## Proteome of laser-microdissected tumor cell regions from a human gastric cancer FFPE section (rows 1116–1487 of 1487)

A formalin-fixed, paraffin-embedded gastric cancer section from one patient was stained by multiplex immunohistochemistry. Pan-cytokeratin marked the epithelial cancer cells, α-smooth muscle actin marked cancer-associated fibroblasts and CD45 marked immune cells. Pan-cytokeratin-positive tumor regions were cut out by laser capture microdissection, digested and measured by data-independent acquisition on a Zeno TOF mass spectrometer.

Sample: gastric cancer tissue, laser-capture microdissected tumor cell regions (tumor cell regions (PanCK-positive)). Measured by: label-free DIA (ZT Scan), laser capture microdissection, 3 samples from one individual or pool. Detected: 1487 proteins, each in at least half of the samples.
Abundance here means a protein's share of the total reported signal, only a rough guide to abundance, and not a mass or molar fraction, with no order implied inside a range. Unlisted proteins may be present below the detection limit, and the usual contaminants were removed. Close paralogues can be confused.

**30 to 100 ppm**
Gene	Protein
ADD1	Alpha-adducin
ADSL	Adenylosuccinate lyase
AHCYL1/AHCYL2	S-adenosylhomocysteine hydrolase-like protein 1
ALG1	Chitobiosyldiphosphodolichol beta-mannosyltransferase
AMBP	Protein AMBP
ARHGDIA	Rho GDP-dissociation inhibitor 1
CAMK2D	Calcium/calmodulin-dependent protein kinase type II subunit delta
CD44	CD44 antigen
CDC5L	Cell division cycle 5-like protein
CIRBP	Cold-inducible RNA-binding protein
COL14A1	Collagen alpha-1(XIV) chain
COL15A1	Collagen alpha-1(XV) chain
CSK	Tyrosine-protein kinase CSK
CSTF2	Cleavage stimulation factor subunit 2
CUL4A/CUL4B	Cullin-4A
CUTA	Protein CutA
CYB5B	Cytochrome b5 type B
DCPS	m7GpppX diphosphatase
DCTN1	Dynactin subunit 1
DDAH2	Putative hydrolase DDAH2
DYNLL1/DYNLL2	Dynein light chain 1, cytoplasmic
EHD1	EH domain-containing protein 1
EHD4	EH domain-containing protein 4
EIF3I	Eukaryotic translation initiation factor 3 subunit I
EIF4G2	Eukaryotic translation initiation factor 4 gamma 2
ESYT2	Extended synaptotagmin-2
FAH	Fumarylacetoacetase
FBLN5	Fibulin-5
GARS1	Glycine--tRNA ligase
GBF1	Golgi-specific brefeldin A-resistance guanine nucleotide exchange factor 1
GRB2	Growth factor receptor-bound protein 2
GYG1	Glycogenin-1
HBD	Hemoglobin subunit delta
HCFC1	Host cell factor 1
HDHD2	Haloacid dehalogenase-like hydrolase domain-containing protein 2
HNRNPA0	Heterogeneous nuclear ribonucleoprotein A0
HSPH1	Heat shock protein 105 kDa
IGLV3-19	Immunoglobulin lambda variable 3-19
IPO5	Importin-5
ISG15	Ubiquitin-like protein ISG15
ITGB1	Integrin beta-1
ITIH2	Inter-alpha-trypsin inhibitor heavy chain H2
KCTD12	BTB/POZ domain-containing protein KCTD12
KNG1	Kininogen-1
LLGL2	LLGL scribble cell polarity complex component 2
LONP1	Lon protease homolog, mitochondrial
LRP1	Prolow-density lipoprotein receptor-related protein 1
LSM8	U6 snRNA-associated Sm-like protein LSm8
LTA4H	Leukotriene A-4 hydrolase
MARS1	Methionine--tRNA ligase, cytoplasmic
MRPS34	Small ribosomal subunit protein mS34
NACA	Nascent polypeptide-associated complex subunit alpha, muscle-specific form
NAP1L4	Nucleosome assembly protein 1-like 4
NDUFA9	NADH dehydrogenase [ubiquinone] 1 alpha subcomplex subunit 9, mitochondrial
NDUFB10	NADH dehydrogenase [ubiquinone] 1 beta subcomplex subunit 10
NES	Nestin
NEU2	Sialidase-2
PALLD	Palladin
PAXX	Protein PAXX
PDCD4	Programmed cell death protein 4
PGAM1	Phosphoglycerate mutase 1
PHGDH	D-3-phosphoglycerate dehydrogenase
PITHD1	PITH domain-containing protein 1
PLIN3	Perilipin-3
PLS3	Plastin-3
PPP1CB	Serine/threonine-protein phosphatase PP1-beta catalytic subunit
PRKACA	cAMP-dependent protein kinase catalytic subunit alpha
PRRC1	Protein PRRC1
PSAPL1	Proactivator polypeptide-like 1
PSMB5	Proteasome subunit beta type-5
PSMD7	26S proteasome non-ATPase regulatory subunit 7
PURA	Transcriptional activator protein Pur-alpha
RAP2B	Ras-related protein Rap-2b
RDX	Radixin
REG3A	Regenerating islet-derived protein 3-alpha
RNASE3	Eosinophil cationic protein
RNASE7	Ribonuclease 7
RPS6KA3	Ribosomal protein S6 kinase alpha-3
SACM1L	Phosphatidylinositol-3-phosphatase SAC1
SDR9C7	Short-chain dehydrogenase/reductase family 9C member 7
SEPTIN6	Septin-6
SERPINB9	Serpin B9
SERPINE2	Glia-derived nexin
SH3GLB2	Endophilin-B2
SNRPA1	U2 small nuclear ribonucleoprotein A'
SNX2	Sorting nexin-2
SRRM2	Serine/arginine repetitive matrix protein 2
SRSF1	Serine/arginine-rich splicing factor 1
SRSF11	Serine/arginine-rich splicing factor 11
STX7	Syntaxin-7
SWAP70	Switch-associated protein 70
TARDBP	TAR DNA-binding protein 43
TES	Testin
TGFB1I1	Transforming growth factor beta-1-induced transcript 1 protein
TGFBI	Transforming growth factor-beta-induced protein ig-h3
THRAP3	Thyroid hormone receptor-associated protein 3
TMPO	Lamina-associated polypeptide 2, isoforms beta/gamma
TNPO1	Transportin-1
TOLLIP	Toll-interacting protein
TRIM28	Transcription intermediary factor 1-beta
TXNDC17	Thioredoxin domain-containing protein 17
UBA2	SUMO-activating enzyme subunit 2
UFM1	Ubiquitin-fold modifier 1
UPF1	Regulator of nonsense transcripts 1
VAPA	Vesicle-associated membrane protein-associated protein A
VWA5A	von Willebrand factor A domain-containing protein 5A
ZNF207	BUB3-interacting and GLEBS motif-containing protein ZNF207

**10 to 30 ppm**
Symbol	Protein name
ABCF1	ATP-binding cassette sub-family F member 1
ACTL6A	Actin-like protein 6A
ADPGK	ADP-dependent glucokinase
AGRN	Agrin
AHSG	Alpha-2-HS-glycoprotein
AIP	AH receptor-interacting protein
AK1	Adenylate kinase isoenzyme 1
ALDH16A1	Aldehyde dehydrogenase family 16 member A1
ALOX5	Polyunsaturated fatty acid 5-lipoxygenase
APOL2	Apolipoprotein L2
APRT	Adenine phosphoribosyltransferase
ARFGAP2	ADP-ribosylation factor GTPase-activating protein 2
ARHGAP17	Rho GTPase-activating protein 17
ARHGEF1	Rho guanine nucleotide exchange factor 1
B2M	Beta-2-microglobulin
BAX	Apoptosis regulator BAX
BID	BH3-interacting domain death agonist
BPIFA1	BPI fold-containing family A member 1
BPIFB1	BPI fold-containing family B member 1
C1S	Complement C1s subcomponent
C7	Complement component C7
C8orf82	UPF0598 protein C8orf82
C9	Complement component C9
CAD	Multifunctional protein CAD
CAMP	Cathelicidin antimicrobial peptide
CAVIN1	Caveolae-associated protein 1
CBX3	Chromobox protein homolog 3
CD59	CD59 glycoprotein
CELF2	CUGBP Elav-like family member 2
CFH	Complement factor H
CGN	Cingulin
CHP1	Calcineurin B homologous protein 1
CHTOP	Chromatin target of PRMT1 protein
CKB	Creatine kinase B-type
CLC	Galectin-10
CLIC4	Chloride intracellular channel protein 4
CLU	Clusterin
CNN1	Calponin-1
CNN2	Calponin-2
CNOT1	CCR4-NOT transcription complex subunit 1
CNOT3	CCR4-NOT transcription complex subunit 3
COL12A1	Collagen alpha-1(XII) chain
COL4A1	Collagen alpha-1(IV) chain
COL4A2	Collagen alpha-2(IV) chain
COMMD3	COMM domain-containing protein 3
COPS4	COP9 signalosome complex subunit 4
CORO7	Coronin-7
CP	Ceruloplasmin
CPT1A	Carnitine O-palmitoyltransferase 1, liver isoform
CRKL	Crk-like protein
CSRP1	Cysteine and glycine-rich protein 1
CST6	Cystatin-M
CTSH	Pro-cathepsin H
CYBB	NADPH oxidase 2
CYP27A1	Sterol 26-hydroxylase, mitochondrial
DBI	Acyl-CoA-binding protein
DBNL	Drebrin-like protein
DDI2	Protein DDI1 homolog 2
DDRGK1	DDRGK domain-containing protein 1
DDX6	Probable ATP-dependent RNA helicase DDX6
DEK	Protein DEK
DNAJC8	DnaJ homolog subfamily C member 8
DOCK8	Dedicator of cytokinesis protein 8
DRAP1	Dr1-associated corepressor
DRG1	Developmentally-regulated GTP-binding protein 1
DYNC1LI2	Cytoplasmic dynein 1 light intermediate chain 2
ECH1	Delta(3,5)-Delta(2,4)-dienoyl-CoA isomerase, mitochondrial
EHD2	EH domain-containing protein 2
EIF3H	Eukaryotic translation initiation factor 3 subunit H
EIF4H	Eukaryotic translation initiation factor 4H
ELMO1	Engulfment and cell motility protein 1
EPB41L2	Band 4.1-like protein 2
EVPL	Envoplakin
EWSR1	RNA-binding protein EWS
EXOSC2	Exosome complex component RRP4
FBLN2	Fibulin-2
FBN2	Fibrillin-2
FERMT3	Fermitin family homolog 3
FGA	Fibrinogen alpha chain
FGG	Fibrinogen gamma chain
FKBP10	Peptidyl-prolyl cis-trans isomerase FKBP10
FKBP4	Peptidyl-prolyl cis-trans isomerase FKBP4
FLNC	Filamin-C
FSCN1	Fascin
GAA	Lysosomal alpha-glucosidase
GBE1	1,4-alpha-glucan-branching enzyme
GGT5	Glutathione hydrolase 5 proenzyme
GIMAP4	GTPase IMAP family member 4
GLOD4	Glyoxalase domain-containing protein 4
GMPPB	Mannose-1-phosphate guanylyltransferase catalytic subunit beta
GNA13	Guanine nucleotide-binding protein subunit alpha-13
GNAS	Guanine nucleotide-binding protein G(s) subunit alpha isoforms short
GPX3	Glutathione peroxidase 3
GSTM3	Glutathione S-transferase Mu 3
GTF2I	General transcription factor II-I
H2AC20/H2AC18	Histone H2A type 2-C
H2AC21	Histone H2A type 2-B
H3-3A	Histone H3.3
HK3	Hexokinase-3
HMGB1	High mobility group protein B1
HNRNPH3	Heterogeneous nuclear ribonucleoprotein H3
HNRNPUL1	Heterogeneous nuclear ribonucleoprotein U-like protein 1
HPCAL1/NCALD/HPCA	Hippocalcin-like protein 1
HSD17B12	Very-long-chain 3-oxoacyl-CoA reductase
HSPA4	Heat shock 70 kDa protein 4
HSPG2	Basement membrane-specific heparan sulfate proteoglycan core protein
HUWE1	E3 ubiquitin-protein ligase HUWE1
HVCN1	Voltage-gated hydrogen channel 1
ICAM1	Intercellular adhesion molecule 1
IFI16	Gamma-interferon-inducible protein 16
IGHV3-30/IGHV3-30-5	Immunoglobulin heavy variable 3-30
ILK	Scaffold protein ILK
ITGAM	Integrin alpha-M
ITIH1	Inter-alpha-trypsin inhibitor heavy chain H1
ITPR3	Inositol 1,4,5-trisphosphate-gated calcium channel ITPR3
KLK5	Kallikrein-5
LPCAT1	Lysophosphatidylcholine acyltransferase 1
LPP	Lipoma-preferred partner
LUC7L2	Putative RNA-binding protein Luc7-like 2
LXN	Latexin
LY6D	Lymphocyte antigen 6D
MAOA	Amine oxidase [flavin-containing] A
MAP4	Microtubule-associated protein 4
MARCKS	Myristoylated alanine-rich C-kinase substrate
MARCKSL1	MARCKS-related protein
MFAP4	Microfibril-associated glycoprotein 4
MFAP5	Microfibrillar-associated protein 5
MUC5B	Mucin-5B
MX1	Interferon-induced GTP-binding protein Mx1
MX2	Interferon-induced GTP-binding protein Mx2
MXRA5	Matrix-remodeling-associated protein 5
MYADM	Myeloid-associated differentiation marker
MYBBP1A	Myb-binding protein 1A
MYLK	Myosin light chain kinase, smooth muscle
NAP1L1	Nucleosome assembly protein 1-like 1
NCKAP1L	Nck-associated protein 1-like
NCSTN	Nicastrin
NDUFA10	NADH dehydrogenase [ubiquinone] 1 alpha subcomplex subunit 10, mitochondrial
NDUFA2	NADH dehydrogenase [ubiquinone] 1 alpha subcomplex subunit 2
NID1	Nidogen-1
NT5C	5'(3')-deoxyribonucleotidase, cytosolic type
NUDC	Nuclear migration protein nudC
NUP107	Nuclear pore complex protein Nup107
NUP205	Nuclear pore complex protein Nup205
OAS3	2'-5'-oligoadenylate synthase 3
OGN	Mimecan
ORM1	Alpha-1-acid glycoprotein 1
OSBPL7	Oxysterol-binding protein-related protein 7
OVCA2	Esterase OVCA2
PARVA	Alpha-parvin
PCNA	Proliferating cell nuclear antigen
PDLIM4	PDZ and LIM domain protein 4
PDLIM7	PDZ and LIM domain protein 7
PGM5	Phosphoglucomutase-like protein 5
PIP4K2A	Phosphatidylinositol 5-phosphate 4-kinase type-2 alpha
PMPCB	Mitochondrial-processing peptidase subunit beta
PMVK	Phosphomevalonate kinase
POLDIP3	Polymerase delta-interacting protein 3
PPP1CA	Serine/threonine-protein phosphatase PP1-alpha catalytic subunit
PPP1R12A	Protein phosphatase 1 regulatory subunit 12A
PPP3CB	Serine/threonine-protein phosphatase 2B catalytic subunit beta isoform
PRELP	Prolargin
PRKAR1A	cAMP-dependent protein kinase type I-alpha regulatory subunit
PRKAR2A	cAMP-dependent protein kinase type II-alpha regulatory subunit
PSMC6	26S proteasome regulatory subunit 10B
PSMD9	26S proteasome non-ATPase regulatory subunit 9
PSMF1	Proteasome inhibitor PI31 subunit
PSPC1	Paraspeckle component 1
PTPMT1	Phosphatidylglycerophosphatase and protein-tyrosine phosphatase 1
PTPRC	Receptor-type tyrosine-protein phosphatase C
PYCARD	Apoptosis-associated speck-like protein containing a CARD
RAB5B	Ras-related protein Rab-5B
RAB8B	Ras-related protein Rab-8B
RBM10	RNA-binding protein 10
RIC8A	Chaperone Ric-8A
RO60	RNA-binding protein RO60
RPA1	Replication protein A 70 kDa DNA-binding subunit
RPA2	Replication protein A 32 kDa subunit
RPL17	Large ribosomal subunit protein uL22
RPL3	Large ribosomal subunit protein uL3
RPL9	Large ribosomal subunit protein uL6
RPS15	Small ribosomal subunit protein uS19
RPS29	Small ribosomal subunit protein uS14
RRAS	Ras-related protein R-Ras
RSU1	Ras suppressor protein 1
RTRAF	RNA transcription, translation and transport factor protein
SAFB2	Scaffold attachment factor B2
SARS1	Serine--tRNA ligase, cytoplasmic
SCPEP1	Retinoid-inducible serine carboxypeptidase
SEC61A1	Protein transport protein Sec61 subunit alpha isoform 1
SEC61B	Protein transport protein Sec61 subunit beta
SEPTIN11	Septin-11
SEPTIN7	Septin-7
SERPINB2	Plasminogen activator inhibitor 2
SERPINC1	Antithrombin-III
SERPING1	Plasma protease C1 inhibitor
SF3A1	Splicing factor 3A subunit 1
SH3BP1	SH3 domain-binding protein 1
SIPA1	Signal-induced proliferation-associated protein 1
SLC2A1	Solute carrier family 2, facilitated glucose transporter member 1
SLC35A4	SLC35A4 upstream open reading frame protein
SLMAP	Sarcolemmal membrane-associated protein
SMARCE1	SWI/SNF-related matrix-associated actin-dependent regulator of chromatin subfamily E member 1
SNRPF	Small nuclear ribonucleoprotein F
SNX6	Sorting nexin-6
SOD3	Extracellular superoxide dismutase [Cu-Zn]
SRM	Spermidine synthase
SRP14	Signal recognition particle 14 kDa protein
SRP9	Signal recognition particle 9 kDa protein
SSB	Lupus La protein
STX12	Syntaxin-12
SUN2	SUN domain-containing protein 2
SUPT16H	FACT complex subunit SPT16
TAGLN	Transgelin
TAGLN3	Transgelin-3
TBCB	Tubulin-folding cofactor B
TCERG1	Transcription elongation regulator 1
TCOF1	Treacle protein
TFAM	Transcription factor A, mitochondrial
THUMPD1	THUMP domain-containing protein 1
TKFC	Triokinase/FMN cyclase
TMSB10	Thymosin beta-10
TMSB4X	Thymosin beta-4
TNC	Tenascin
TOM1	Target of Myb1 membrane trafficking protein
TOP1	DNA topoisomerase 1
TOP2B	DNA topoisomerase 2-beta
TPD52	Tumor protein D52
TPM1	Tropomyosin alpha-1 chain
TPSB2/TPSAB1	Tryptase beta-2
TSNAX	Translin-associated protein X
TTC38	Tetratricopeptide repeat protein 38
TUBB2B	Tubulin beta-2B chain
TWF2	Twinfilin-2
U2AF1/U2AF1L4	Splicing factor U2AF 35 kDa subunit
UGGT1	UDP-glucose:glycoprotein glucosyltransferase 1
USP7	Ubiquitin carboxyl-terminal hydrolase 7
VDAC3	Non-selective voltage-gated ion channel VDAC3
VPS13C	Intermembrane lipid transfer protein VPS13C
WHAMM	WASP homolog-associated protein with actin, membranes and microtubules
XPNPEP1	Xaa-Pro aminopeptidase 1
XPO1	Exportin-1
YBX1	Y-box-binding protein 1
ZC3HAV1	Zinc finger CCCH-type antiviral protein 1

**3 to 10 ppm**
Gene	Protein
ATP2A3	Sarcoplasmic/endoplasmic reticulum calcium ATPase 3
CD14	Monocyte differentiation antigen CD14
CD55	Complement decay-accelerating factor
CDA	Cytidine deaminase
CRNN	Cornulin
CUL2	Cullin-2
DDX18	ATP-dependent RNA helicase DDX18
EPS15	Epidermal growth factor receptor substrate 15
F13A1	Coagulation factor XIII A chain
GLYR1	Cytokine-like nuclear factor N-PAC
GMPPA	Mannose-1-phosphate guanylyltransferase regulatory subunit alpha
GNAI3	Guanine nucleotide-binding protein G(i) subunit alpha-3
HRG	Histidine-rich glycoprotein
LTBP4	Latent-transforming growth factor beta-binding protein 4
MECP2	Methyl-CpG-binding protein 2
MRPS22	Small ribosomal subunit protein mS22
NCBP1	Nuclear cap-binding protein subunit 1
POLR2H	DNA-directed RNA polymerases I, II, and III subunit RPABC3
SH3BGRL	Adapter SH3BGRL
TBL1XR1	F-box-like/WD repeat-containing protein TBL1XR1
TNKS1BP1	182 kDa tankyrase-1-binding protein